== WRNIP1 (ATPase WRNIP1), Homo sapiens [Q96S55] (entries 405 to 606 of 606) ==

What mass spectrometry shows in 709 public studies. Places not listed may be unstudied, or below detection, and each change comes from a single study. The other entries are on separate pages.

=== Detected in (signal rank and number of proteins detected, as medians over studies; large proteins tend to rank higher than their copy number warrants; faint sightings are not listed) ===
* HPAF-II cells | #3300 of 4900 (1 study)
* iPSC-derived astrocytes | #3900 of 6900 (2 studies, 3500 to 4300)
* BT-20 cells | #4300 of 8100 (1 study)
* induced pluripotent stem cells | #4200 of 7800 (11 studies, middle half 3700 to 4400)
* WM239A cells | #4000 of 7200 (1 study)
* low-grade serous ovarian carcinoma cell lines | #3500 of 5500 (1 study)
* iPSC-derived microglia | #3900 of 6700 (2 studies, 3600 to 4200)
* SW1990 cells | #4000 of 7000 (1 study)
* HMy2.C1R cells | #4200 of 7700 (1 study)
* SU.86.86 cells | #4300 of 7900 (1 study)
* dermal fibroblasts | #4100 of 7100 (2 studies, 4000 to 4200)
* NIH:OVCAR-3 cells | #3400 of 4900 (1 study)
* CaOV3 cells | #3400 of 5000 (1 study)
* A549-hACE2 cells (Homo sapiens with Severe acute respiratory syndrome coronavirus 2) | #4000 of 6700 (1 study)
* Huh7 cells (Homo sapiens with Severe acute respiratory syndrome coronavirus 2) | #4200 of 7600 (1 study)
* organotypic epidermis | #4000 of 6700 (1 study)
* colon goblet cells | #4000 of 6800 (1 study)
* left ventricle | #4000 of 6700 (2 studies, 3900 to 4100)
* lung endothelial cells | #4500 of 8500 (1 study)
* A549-hACE2 cells | #4000 of 6700 (1 study)
* iPSC-derived macrophages | #4700 of 9100 (1 study)
* HaCaT cells (Homo sapiens with Human alphaherpesvirus 1) | #3800 of 5800 (1 study)
* kidney endothelial cells | #4600 of 8500 (1 study)
* aortic smooth muscle cells | #3600 of 5300 (1 study)
* kidney tubulointerstitium | #4100 of 6800 (1 study)
* pancreatic tumor | #4600 of 8200 (2 studies, 4200 to 4900)
* cholangiocytes | #4300 of 7500 (1 study)
* THP-1 macrophages | #3800 of 5500 (2 studies, 3600 to 3900)
* iPSC-derived midbrain progenitor cells | #4100 of 6700 (1 study)
* SCaBER cells | #3700 of 5400 (1 study)
* PEO1 cells | #4100 of 6300 (1 study)
* thoracic aorta | #4200 of 6800 (1 study)
* white matter | #4300 of 6900 (1 study)
* cardiac endothelial cells | #4700 of 8400 (1 study)
* AsPC-1 cells | #4300 of 6700 (1 study)
* blood outgrowth endothelial cells | #4800 of 8300 (1 study)
* mammary xenograft tumor (Homo sapiens with Mus musculus) | #4900 of 8100 (1 study)
* hippocampal graft (Homo sapiens with Mus musculus) | #4800 of 7600 (1 study)
* kidney tubular epithelial cells | #5200 of 9200 (1 study)
* cultured breast cell line | #4600 of 6900 (1 study)
* retinal pigment epithelium | #4800 of 7100 (1 study)

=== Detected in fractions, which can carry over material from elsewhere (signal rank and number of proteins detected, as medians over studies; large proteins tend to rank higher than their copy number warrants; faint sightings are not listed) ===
* angular gyrus, sarkosyl-insoluble fraction | #750 of 7500 (1 study)
* H1299 cells, nuclear inclusions | #630 of 3300 (1 study)
* HEK293F cells, nucleus | #1000 of 5100 (1 study)
* metastatic melanoma tissue, extracellular vesicles | #1200 of 6000 (1 study)
* rhabdomyosarcoma cells, membranes | #1000 of 4500 (1 study)
* NCI-H358 cells in decellularized lung scaffold, extracellular matrix extract (Homo sapiens with Rattus norvegicus) | #850 of 3000 (1 study)
* MDA-MB-231 cells, membranes | #1100 of 4300 (1 study)

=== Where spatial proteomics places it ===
* cytosol | U2OS cells, Flp-In 293 cells, HEK293 cells, CFBE41o- cells, A549 cells
* nucleosol | HCC827 cells, MCF7 cells, NCI-H322 cells

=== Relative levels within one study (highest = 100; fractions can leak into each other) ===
* SUM149PT cells 100, HCC38 cells 82, MCF7 cells 74, T47D cells 71, down to BT-20 cells 44
* HT-29 cells 100, RKO cells 75, induced pluripotent stem cells 43
* KG-1 cells 100, ME-1 cells 62, KG-1a cells 59, UT-7 cells 51, down to SD-1 cells 4
* A375 cells 100, RPMI-7951 cells 99, G-361 cells 70, SK-MEL-1 cells 64, down to SK-MEL-3 cells 38
* RPMI-8402 cells 100, ALL-PO cells 77, 697 cells 66, TMD5 cells 66, down to COG-LL-356h cells 33
* CAL-33 cells 100, Jurkat cells 99, HEK293T cells 54, SK-N-AS cells 49
* HCT116 cells 100, HEK293T cells 72, U2OS cells 30, RPE1 cells 28
* HepG2 cells 100, SNU-387 cells 75, PH5CH hepatocytes 58, SNU-182 cells 58, down to HuH-6 cells 22
* MIA PaCa-2 cells 100, Panc 10.05 cells 49, PANC-1 cells 43, HPAC cells 39, down to AsPC-1 cells 15
* LNCaP cells 100, Jurkat cells 61, RKO cells 47, HepG2 cells 35, down to A549 cells 8
* HepG2 cells 100, SNU-387 cells 74, PH5CH-LTm cells 73, PH5CM-LTb1 cells 68, down to Huh-6 cells 22
* ES-2 cells 100, A2780 cells 97, IGROV1 cells 63, KURAMOCHI cells 62, down to CaOV3 cells 26
* fractions of neural stem cells: cytosol 100, whole 75, nucleus 30
* MOLM-16 cells 100, NOMO-1 cells 41, K562 cells 35
* fractions of HEK293T cells: SEC61b-positive ER membrane vesicles 100, whole 18, microsomes 17

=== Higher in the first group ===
* 22Rv1 prostate cancer cells vs benign RWPE-1 cells, both in MEM — human 22Rv1 prostate cancer cells vs human RWPE-1 benign prostate epithelial cells — 1.5-fold (n=3)
* 3D culture vs 2D culture — human C3A hepatocellular carcinoma cells — 1.7-fold (n=3)
* day 70 vs day 0 of differentiation — human cerebral organoids derived from stem cells — 1.4-fold (n=4)
* colorectal cancer tumor vs adjacent normal tissue — colon tissue from colorectal cancer patients — 2.8-fold (n=45)
* cortical organoids (IDMA medium) vs undifferentiated iPSCs — 10-week cortical organoids differentiated from human induced pluripotent stem cells vs human induced pluripotent stem cells (UCLiOO017-A-1 line) — 2.1-fold (n=3)
* doxycycline-induced EWSR1-FLI1 knockdown vs untreated — human EW-1 Ewing sarcoma cells with doxycycline-inducible EWSR1-FLI1 shRNA — 1.5-fold (n=3)
* IFNα2a vs untreated, in USP18 knockout — human HAP1 cells — 1.6-fold (n=3)
* heat shock vs control — crude chromatin fraction of human HEK293 cells — 2.1-fold (n=3)
* heat shock followed by recovery vs control — crude chromatin fraction of human HEK293 cells — 1.8-fold (n=3)
* MRPS27 knockout vs wild type — human HEK293 cells — 1.5-fold (n=4)
* hypoxia (1% O2, 1 week) vs normoxia (21% O2) — human HEK293 wild-type cells — 1.6-fold (n=3)
* HNF4A DNA-binding domain deletion vs wild type, at day 16 — immature hepatocytes (day 16 of differentiation) derived from human embryonic stem cells — quantified only in Day 16 DBD mutant (n=4)
* HCMV infection (48 h) vs mock, in wild-type cells — human HFF-1 foreskin fibroblasts — 1.5-fold (n=4)
* HCMV infection (72 h) vs mock, in wild-type cells — human HFF-1 foreskin fibroblasts — 1.8-fold (n=4)
* HCMV infection (72 h) vs mock, in ZAP knockout cells — human HFF-1 foreskin fibroblasts — 1.6-fold (n=4)
* Ngn2-induced neurons (18 days) vs hiPSCs — human hiPSC-derived Ngn2-induced neurons vs human hiPSCs — 2.5-fold (n=2)
* day 2 vs day 0 of neuronal differentiation — H9 human embryonic stem cells differentiating into induced neurons by NGN2 induction — 2.6-fold (n=2)
* day 4 vs day 0 of neuronal differentiation — H9 human embryonic stem cells differentiating into induced neurons by NGN2 induction — 3.2-fold (n=2)
* day 6 vs day 0 of neuronal differentiation — H9 human embryonic stem cells differentiating into induced neurons by NGN2 induction — 2.9-fold (n=2)
* day 8 vs day 0 of neuronal differentiation — H9 human embryonic stem cells differentiating into induced neurons by NGN2 induction — 3-fold (n=2); this study has 2 more such comparisons
* day 7 of neuronal induction vs undifferentiated iPSCs — human iPSC-derived cells carrying doxycycline-inducible NGN2, cultured feeder-free — 2.2-fold (n=3)
* day 14 of neuronal induction vs undifferentiated iPSCs — human iPSC-derived cells carrying doxycycline-inducible NGN2, cultured feeder-free — 2.2-fold (n=3)
* day 17 of differentiation vs day 0 — human induced pluripotent stem cells differentiated into keratinocytes in culture — 1.8-fold (n=5)
* day 3 of neuronal differentiation vs undifferentiated iPSCs — human KOLF2.1J iPSCs differentiated into neurons in culture — 4-fold (n=5)
* day 7 of neuronal differentiation vs undifferentiated iPSCs — human KOLF2.1J iPSCs differentiated into neurons in culture — 4.1-fold (n=5)
* day 10 of neuronal differentiation vs undifferentiated iPSCs — human KOLF2.1J iPSCs differentiated into neurons in culture — 3.7-fold (n=5)
* day 14 of neuronal differentiation vs undifferentiated iPSCs — human KOLF2.1J iPSCs differentiated into neurons in culture — 3.5-fold (n=5); this study has 2 more such comparisons
* day 3 vs day 0 of doxycycline-induced NGN3 differentiation — human NGN3-inducible iPSC-derived neurons (NGN3m line) differentiated in culture — 3.1-fold (n=3)
* imatinib-resistant ImR vs parental K562, both drug-free — human K562 chronic myeloid leukemia cells and their imatinib-resistant derivative ImR — 1.4-fold (n=4)
* differentiation day 2 (48 h) vs proliferating myoblasts (day -1) — immortalized human KM155C25 skeletal muscle satellite cells — 1.5-fold (n=3)
* differentiation day 3 (72 h) vs proliferating myoblasts (day -1) — immortalized human KM155C25 skeletal muscle satellite cells — 1.7-fold (n=3)
* differentiation day 4 (96 h) vs proliferating myoblasts (day -1) — immortalized human KM155C25 skeletal muscle satellite cells — 1.5-fold (n=3)
* hepatocellular carcinoma tumor vs adjacent non-tumor tissue — liver tissue from patients with hepatocellular carcinoma — 3.4-fold (n=124)
* large cell neuroendocrine carcinoma vs adenocarcinoma — early-stage non-small cell lung cancer tumours — 1.7-fold (n=10)
* doxycycline-induced EWSR1-FLI1 knockdown vs untreated — human MHH-ES-1 Ewing sarcoma cells with doxycycline-inducible EWSR1-FLI1 shRNA — 1.7-fold (n=3)
* 500 nM brequinar (7 days) vs DMSO — human PaTu-8902 pancreatic cancer cells — 1.7-fold (n=3)
* 5 uM brequinar (7 days) vs DMSO — human PaTu-8902 pancreatic cancer cells — 2.8-fold (n=3)
* 5 uM brequinar (24 h) vs DMSO — human PaTu-8988T pancreatic cancer cells — 1.3-fold (n=3)
* reconditioning with whole blood vs decellularized — tissue-engineered human veins — 1.3-fold (n=15)

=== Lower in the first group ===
* PeS-9 (4 µM, 48 h) vs DMSO vehicle — human 22Rv1 prostate cancer cells — 1.5-fold (n=3)
* CR-1-31-B (10 nM, 36 h) vs DMSO — human A375 melanoma cells — 1.5-fold (n=4)
* bleomycin (60 ug/mL, 72 h) vs DMSO control — human A549 lung adenocarcinoma cells — 1.7-fold (n=5)
* EBV infection (4 days) vs uninfected — primary B cells isolated from human peripheral blood and cultured — 1.4-fold (n=3)
* EBV infection (7 days) vs uninfected — primary B cells isolated from human peripheral blood and cultured — 1.6-fold (n=3)
* EBV infection (14 days) vs uninfected — primary B cells isolated from human peripheral blood and cultured — 1.7-fold (n=3)
* EBV infection (28 days) vs uninfected — primary B cells isolated from human peripheral blood and cultured — 2.2-fold (n=3)
* 24 h after induction vs uninduced, both DMSO vehicle — chromatin fraction of human BLaER1 cells — 1.5-fold (n=3)
* FBL knockdown vs scrambled control, 96 h — cultured human cells — 1.3-fold (n=3)
* Barrett's esophagus vs normal esophagus — esophageal biopsies from humans — 2.1-fold (n=5)
* YRDC knockdown vs control knockdown, both in high threonine medium — human GSC456 glioblastoma stem cells — 1.3-fold (n=4)
* cPDS vs untreated — human HEK293T cells — 1.6-fold (n=5)
* FBXO31 D334N vs wild-type FBXO31, both induced with Shield-1 for 12 h — FBXO31-knockout human HEK293T cells carrying Shield-1-inducible DD-FLAG-FBXO31 — 1.5-fold (n=3)
* narciclasine (24 h) vs DMSO — human HMC3 microglial cells — 1.6-fold (n=3)
* Torin2 (24 h) vs DMSO — human HMC3 microglial cells — 1.5-fold (n=3)
* PSTK knockout vs wild type, both treated with BSO — human HT-1080 cells — 1.8-fold (n=5)
* ATG12 knockout vs wild type — day-12 induced neurons derived from human H9 embryonic stem cells — 1.4-fold (n=3)
* day 5 vs day 3 of doxycycline-induced NGN3 differentiation — human NGN3-inducible iPSC-derived neurons (NGN3m line) differentiated in culture — 2.4-fold (n=3)
* basal-out suspension culture vs Matrigel culture, both in differentiation medium for 6 days — human jejunal enteroids derived from adult stem cells — 2.2-fold (n=4)
* apical-out suspension culture vs Matrigel culture, both in differentiation medium for 6 days — human jejunal enteroids derived from adult stem cells — 2.8-fold (n=4)
* chronic BRAF-inhibitor resistant vs parental, both DMSO-treated — human K029A melanoma cells — 1.4-fold (n=3)
* heat shock (0 h recovery) vs mock shock — NP-40-soluble proteins of human K562 cells — 1.5-fold (n=3)
* heat shock (1 h recovery) vs mock shock — NP-40-soluble proteins of human K562 cells — 1.6-fold (n=3)
* heat shock (2 h recovery) vs mock shock — NP-40-soluble proteins of human K562 cells — 1.5-fold (n=3)
* heat shock (3 h recovery) vs mock shock — NP-40-soluble proteins of human K562 cells — 1.6-fold (n=3)
* 10 nM R1881 vs ethanol vehicle — human LNCaP cells grown in charcoal-stripped serum medium — 1.5-fold (n=3)
* palbociclib (7 days) vs DMSO, in serum-containing medium — human MDA-MB-231 breast cancer cells — 1.5-fold (n=2)
* palbociclib (7 days) vs DMSO, serum-free medium for the last 24 h — human MDA-MB-231 breast cancer cells — 1.3-fold (n=3)
* E14 (1 µM, 18 h) vs DMSO — human MM.1S multiple myeloma cells — 1.6-fold (n=4)
* IGF1 supplementation vs none, day 7 of differentiation — primary human myotubes differentiated in culture from skeletal muscle myoblasts in serum-free medium — 1.7-fold (n=4)
* IGF1 supplementation vs none, day 9 of differentiation — primary human myotubes differentiated in culture from skeletal muscle myoblasts in serum-free medium — 1.9-fold (n=4)
* IGF1 supplementation vs none, day 10 of differentiation — primary human myotubes differentiated in culture from skeletal muscle myoblasts in serum-free medium — 1.9-fold (n=4)
* day 10 vs day 1 of differentiation, with IGF1 — primary human myotubes differentiated in culture from skeletal muscle myoblasts in serum-free medium — 1.9-fold (n=4)
* palbociclib alone (enlarged) vs palbociclib plus Torin1 for 6 days — human RPE1 cells arrested in G1 with palbociclib — 1.3-fold (n=3)
* retinoic acid (7 days) vs vehicle — human SH-SY5Y neuroblastoma cells — 1.9-fold (n=3)
* FT671 vs DMSO, undifferentiated — human SH-SY5Y neuroblastoma cells — 1.6-fold (n=3)
* retinoic acid then retinoic acid plus TPA in 10% FBS for 6 days vs undifferentiated — human SH-SY5Y neuroblastoma cells — 1.6-fold (n=3)
* differentiation for 10 days vs undifferentiated, wild type — human SH-SY5Y neuroblastoma cells — 1.7-fold (n=3)
* 40 nM bis-HTE-dd-cGAMP for 18 h vs untreated — human THP-1 monocytic cells — 1.5-fold (n=4)
* PMA-differentiated M0 macrophages vs undifferentiated THP-1 monocytes — PMA-differentiated human THP-1 macrophages vs human THP-1 cells — 1.5-fold (n=3)
* 1 mM glyoxal (48 h) vs untreated — primary human umbilical vein endothelial cells (HUVEC) — 1.6-fold (n=4)
* TBXT-inhibiting DARPin D4 vs control DARPin E3_5, both with non-targeting sgRNA — human UM-Chor1 chordoma cells expressing Cas9 — 1.5-fold (n=3)

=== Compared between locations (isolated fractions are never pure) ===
* blood outgrowth endothelial cells vs umbilical vein endothelial cells, both untreated — Homo sapiens — 1.8-fold lower (n=3)
* cultured fibroblasts vs cultured keratinocytes — Homo sapiens — 3.5-fold lower (n=5)
* nuclear fraction vs cytoplasmic fraction — Homo sapiens HEK293F cells — 5.1-fold higher (n=4)
* HepG2 cells vs PH5CH hepatocytes — Homo sapiens — 1.7-fold higher (n=3)
* HT-29 cells vs iPSCs — Homo sapiens — 2.3-fold higher (n=3)
* HUVECs vs iPSCs — Homo sapiens — 2.3-fold higher (n=3)
* hiPS cells vs HEK293 cells, both carrying inducible KRAB-dCas9 — Homo sapiens — 2.7-fold lower (n=3)
* neurites vs somata, wild-type ZNF804A — Homo sapiens iPSC-derived cortical neurons — 1.8-fold lower (n=5)
* 100,000 g pellet vs 10,000 g pellet — extracellular vesicles from conditioned medium of human Jurkat cells — 2.1-fold lower (n=3)
* KURAMOCHI vs NIHOVCAR3 cells — Homo sapiens — 2.2-fold higher (n=6)
* KURAMOCHI vs CAOV3 cells — Homo sapiens — 2.2-fold higher (n=6)
* nucleus vs whole cell input — human neural stem cells — 2.3-fold lower (n=4)
* nucleus vs cytosol — human neural stem cells — 3.1-fold lower (n=4)
* RKO cells vs iPSCs — Homo sapiens — 1.7-fold higher (n=3)
* whole adipose tissue vs stromal vascular fraction — Homo sapiens — 3.7-fold lower (n=7)

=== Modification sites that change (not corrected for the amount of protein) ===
* K286 ubiquitylation (GlyGly on lysine) (Q96S55): atrial fibrillation vs sinus rhythm — left atrial appendage tissue of patients undergoing cardiac valve surgery — 2.2-fold higher (n=3)
* K310 ubiquitylation (GlyGly on lysine) (Q96S55): atrial fibrillation vs sinus rhythm — left atrial appendage tissue of patients undergoing cardiac valve surgery — 2.1-fold higher (n=3)
* K508 ubiquitination (GlyGly-Lys) (Q96S55): SARS-CoV-2 infection (24 h) vs mock — human A549-ACE2 cells — 1.8-fold lower (n=4)
* K633 acetylation (Q96S55): HDAC3 knockout with catalytically inactive HDAC3 vs wild type — human HAP1 cells — 1.3-fold lower (n=3)
* K661 ubiquitylation (GlyGly on lysine) (Q96S55): atrial fibrillation vs sinus rhythm — left atrial appendage tissue of patients undergoing cardiac valve surgery — 1.6-fold higher (n=3)
* S118 phosphorylation (Q96S55): 2 µM rosiglitazone vs solvent control — differentiated human SGBS adipocytes at day 12 — 2.1-fold lower (n=4)
* S131 phosphorylation (Q96S55): vvDD-IL2 vaccinia virus infection vs mock — human PANC-1 pancreatic carcinoma cells — 3.2-fold higher (n=4)
* S133 phosphorylation (Q96S55): vvDD-IL2 vaccinia virus infection vs mock — human PANC-1 pancreatic carcinoma cells — 2.6-fold higher (n=4)
* S151 phosphorylation (Q96S55): vvDD-IL2 vaccinia virus infection vs mock — human PANC-1 pancreatic carcinoma cells — 1.7-fold higher (n=4)
* S153 phosphorylation (Q96S55): okadaic acid vs untreated — human retinal pigment epithelial cells — 1.4-fold lower (n=3)
* S153 phosphorylation (Q96S55): 4 days vs 0 min of differentiation — human pluripotent stem cells differentiating into cerebral organoids — 1.3-fold higher (n=4)
* S153 phosphorylation (Q96S55): 8 days vs 0 min of differentiation — human pluripotent stem cells differentiating into cerebral organoids — 1.8-fold higher (n=4)
* S470 phosphorylation (Q96S55): MRTX1257 (72 h) vs DMSO — human NCI-H358 lung cancer cells — 1.4-fold lower (n=4)
* S65 phosphorylation (Q96S55): CT45 siRNA vs control siRNA, untreated — human 59M ovarian cancer cells — 1.6-fold lower (n=4)
* S65 phosphorylation (Q96S55): CT45 siRNA vs control siRNA, carboplatin — human 59M ovarian cancer cells — 1.7-fold lower (n=4)
* S65 phosphorylation (Q96S55): MRTX1257 (72 h) vs DMSO — human NCI-H358 lung cancer cells — 1.4-fold lower (n=4)
* S65 phosphorylation (Q96S55): activation for 6 h vs unstimulated — human Jurkat T cells — 1.6-fold lower (n=3)
* S65 phosphorylation (Q96S55): cisplatin for 24 h vs untreated, V5-CT45 cells — human OVCAR5 ovarian cancer cells — 1.8-fold lower (n=4)
* S65 phosphorylation (Q96S55): okadaic acid vs untreated — human retinal pigment epithelial cells — 1.3-fold lower (n=3)
* S75 phosphorylation (Q96S55): 10% serum (10 min) vs untreated — human DLD-1 cells — 1.7-fold higher (n=4)
* S75 phosphorylation (Q96S55): MRTX1257 (24 h) vs DMSO — human NCI-H358 lung cancer cells — 1.7-fold lower (n=4)
* S75 phosphorylation (Q96S55): 10% serum (10 min) vs untreated — human HaCaT cells — 3-fold higher (n=4)
* S75 phosphorylation (Q96S55): calcium ionophore-derived EVs (30 min) vs PBS — human HMEC-1 microvascular endothelial cells — 2.2-fold higher (n=3)
* S75 phosphorylation (Q96S55): FGF4 (1 h) vs untreated — human MCF-7 breast cancer cells — 2.8-fold higher (n=3)
* S75 phosphorylation (Q96S55): MRTX1257 (24 h) vs DMSO — human MIA PaCa-2 pancreatic cancer cells — 1.4-fold lower (n=4)
* S75 phosphorylation (Q96S55): okadaic acid vs untreated — human retinal pigment epithelial cells — 1.6-fold lower (n=3)
* S75 phosphorylation (Q96S55): insulin (10 nM, 15 min) vs unstimulated — human SH-SY5Y neuroblastoma cells, serum-starved for 4 h — 1.6-fold higher (n=5)
* S75 phosphorylation (Q96S55): 8 days vs 0 min of differentiation — human pluripotent stem cells differentiating into cerebral organoids — 2-fold higher (n=4)
* S75 phosphorylation (Q96S55): MRTX1257 (24 h) vs DMSO — human SW837 colorectal cancer cells — 1.6-fold lower (n=4)
* S77 phosphorylation (Q96S55): differentiated adipocytes (solvent) vs preadipocytes — differentiated human SGBS adipocytes at day 12 vs human SGBS preadipocytes — 26-fold lower (n=4)
* S91 and/or S92 phosphorylation (Q96S55): okadaic acid vs untreated — human retinal pigment epithelial cells — 1.8-fold lower (n=3)
* S91 and/or S92 phosphorylation (Q96S55): 10 µM ALGERNON (72 h) vs untreated — human U251 glioblastoma cells — 1.8-fold higher (n=4)
* T116 phosphorylation (Q96S55): 10% serum (10 min) vs untreated — human cardiac myocytes (HCM) in culture — 2-fold higher (n=4)
* T116 phosphorylation (Q96S55): activation for 6 h vs unstimulated — human Jurkat T cells — 2-fold lower (n=3)
* T116 phosphorylation (Q96S55): 10% serum (10 min) vs untreated — human ML-1 cells — 1.7-fold higher (n=4)
* T116 phosphorylation (Q96S55): USP7 inhibitor (2 h) vs untreated — human retinal pigment epithelial cells — 1.4-fold higher (n=3)
* T116 phosphorylation (Q96S55): 4 days vs 0 min of differentiation — human pluripotent stem cells differentiating into cerebral organoids — 1.3-fold higher (n=4)
* T116 phosphorylation (Q96S55): 8 days vs 0 min of differentiation — human pluripotent stem cells differentiating into cerebral organoids — 2.4-fold higher (n=4)
* T87 phosphorylation (Q96S55): Humanin (200 nM, 12 h) vs untreated — patient-derived glioblastoma stem-like cells grown in culture — 3.4-fold lower (n=3)
* Y500 tyrosine phosphorylation (Q96S55): CSK inhibitor (15 min) vs DMSO — human DOHH2 B-cell lymphoma cells — 1.6-fold higher (n=3)
* Y500 tyrosine phosphorylation (Q96S55): CSK inhibitor (120 min) vs DMSO — human DOHH2 B-cell lymphoma cells — 1.6-fold higher (n=3)